**Streptozotocin-diabetic versus non-diabetic mouse liver after a control liquid meal: anionic metabolites**

Male C57BL/6J mice received streptozotocin, which destroys insulin-producing beta cells, or saline. After a 16-hour fast, both groups were fed a standard liquid diet, and livers were collected two hours later. Sugar phosphates, organic acids and nucleotides were measured by capillary electrophoresis time-of-flight mass spectrometry.

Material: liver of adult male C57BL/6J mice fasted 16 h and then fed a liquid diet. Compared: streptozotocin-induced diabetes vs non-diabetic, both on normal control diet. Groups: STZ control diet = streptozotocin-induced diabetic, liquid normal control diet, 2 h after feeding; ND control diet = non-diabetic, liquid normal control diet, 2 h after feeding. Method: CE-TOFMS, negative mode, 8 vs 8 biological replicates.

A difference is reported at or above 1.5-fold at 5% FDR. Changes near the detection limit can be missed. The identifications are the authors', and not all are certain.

Of 29 compounds tested, 5 were higher and 6 lower in “STZ control diet” than in “ND control diet”.

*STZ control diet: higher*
metabolite,fold
Dihydroxyacetone phosphate,3-fold
"Fructose 1,6-bisphosphate",2.6-fold
Glucose 1-phosphate,1.7-fold
Fructose 6-phosphate,1.6-fold
Glucose 6-phosphate,1.6-fold

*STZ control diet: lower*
metabolite,fold
Succinic acid,3.5-fold
NAD+,2.7-fold
NADP+,1.9-fold
Acetyl-CoA,1.8-fold
2-Phosphoglyceric acid,1.7-fold
ATP,1.6-fold

Hexose phosphates (glucose 1-phosphate, glucose 6-phosphate, fructose 6-phosphate), fructose 1,6-bisphosphate and dihydroxyacetone phosphate are all higher in diabetic liver. This fits the altered glucose handling of insulin deficiency. NAD+, NADP+, ATP, acetyl-CoA and succinic acid are lower, which points to a shift in the liver's redox and energy state.